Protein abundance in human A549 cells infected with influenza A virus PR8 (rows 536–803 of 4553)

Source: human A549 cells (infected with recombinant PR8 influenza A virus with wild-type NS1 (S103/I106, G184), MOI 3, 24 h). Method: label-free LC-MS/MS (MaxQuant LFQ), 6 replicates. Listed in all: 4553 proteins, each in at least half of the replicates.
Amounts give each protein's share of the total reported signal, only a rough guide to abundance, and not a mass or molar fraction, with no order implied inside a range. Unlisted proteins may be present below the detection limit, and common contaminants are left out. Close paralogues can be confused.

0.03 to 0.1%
• ABCE1
• ACADVL
• ACO2
• ACSL3
• ACTR2
• ACTR3
• ADAR
• AKAP12
• ALDH18A1
• ALDH3A2
• ALDH7A1
• ANP32A
• APEX1
• API5
• APMAP
• ARPC1B
• ARPC4
• ATP5F1C
• ATP5PB
• ATP5PO
• BAG3
• BCLAF1
• CAPNS1
• CAPRIN1
• CAPZB
• CBX3
• CKAP5
• CSDE1
• CSNK2A1/CSNK2A3
• CSTB
• DDOST
• DDX18
• DNAJB1
• DNM2
• DTYMK
• ECHS1
• EIF2A
• EIF3D
• EIF3E
• EIF3G
• EIF3H
• EIF3M
• EIF5B
• ELAVL1
• ERP29
• FARSA
• FDXR
• FKBP1A/FKBP1C
• FUS
• G3BP2
• GNB2
• GRHPR
• GTF2I
• GTPBP4
• HARS1
• HNRNPH3
• HSD17B4
• HSPA6
• IARS2
• ILF2
• JPT1
• LACTB2
• LARP1
• MARS1
• ME1
• NASP
• NDUFS1
• NSF
• NSUN2
• NUDT21
• OTUB1
• PDCD11
• PGRMC1
• PNPT1
• PPP1CB
• PRDX3
• PSMA4
• PSMB2
• PSMB4
• PSMB6
• PSMB7
• PSMC3
• PSMC6
• PUF60
• RAB6A/RAB6B
• RBM3
• RECQL
• RPL12
• RPL24
• RPL29
• RPN2
• RPS24
• RPS29
• RPS5
• SDHA
• SERPINE1
• SLC25A11
• SLC25A6
• SLIRP
• SMC1A
• SMC2
• SNRNP70
• SNRPB/SNRPN
• SNRPD2
• SOD1
• SRC
• SRP68
• SRSF3
• SRSF7
• ST13
• STMN1
• SUB1
• THRAP3
• TNPO1
• TOMM70
• TPD52L2
• TRA2B
• TUBB3
• TUBB4B
• U2AF2
• UBE2I
• UBR4
• UGGT1
• UQCRC1
• USP14
• VAPA
• VARS1
• XRN2
• YBX1

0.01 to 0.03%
• ABCC1
• ABCF2
• ACAA2
• ACIN1
• ACO1
• ACOT9
• ACP1
• ADH5
• ADSS2
• ANP32B
• ANXA6
• ANXA7
• AP2M1
• ARF1
• ARHGAP1
• ARPC3
• ATP5PD
• ATP6V1A
• ATXN2L
• BTF3
• CAPN1
• CARS1
• CCAR2
• CDK1
• CHD4
• CLIP1
• CLTA
• CNP
• COX5A
• COX6C
• CTNNA1
• CTNND1
• CTSD
• DCTN1
• DCTN2
• DDT/DDTL
• DEK
• DKC1
• DLD
• DNAJA2
• DNM1L
• DPP3
• DYNC1LI1
• EEF1A2
• EIF2AK2
• EIF4H
• EIF5
• ELOC
• EPHA2
• FAU
• FBL
• FEN1
• FH
• FUBP3
• GLO1
• GLOD4
• GLS
• GOT1
• GRPEL1
• H1-5
• HMGB2
• HMGB3
• HNRNPUL2
• HYOU1
• IDE
• IDH2
• IDH3A
• IPO4
• ITGA3
• LGALS3
• LONP1
• MAP2K1
• MKI67
• MSH2
• MSH6
• MYH10
• NHERF1
• NLN
• NMT1
• NNMT
• NUBP2
• PABPC4
• PCNP
• PDLIM1
• PEPD
• PFKM
• PFN2
• PGM1
• PIR
• PITRM1
• PLOD2
• PNN
• PPM1G
• PRMT5
• PRPF19
• PSMD7
• PSMD8
• PTMS
• RAB2A
• RAB5C
• RALY
• RCN1
• REEP5
• RNPEP
• ROCK2
• RPL22
• RPL34
• RPL36AL
• RPL37A
• RPS21
• RPS26
• RTRAF
• SARNP
• SEC31A
• SEPTIN11
• SEPTIN7
• SFXN1
• SLC25A13
• SLC7A5
• SMC3
• SNRPA
• SNRPA1
• SQOR
• SQSTM1
• SRP14
• SRRM2
• SRSF9
• STOML2
• SUCLG1
• SUCLG2
• TRIM16
• TRIM25
• TXNDC17
• UBE2N
• UBE2V2
• UQCRFS1
• USP7
• USP9X
• VASP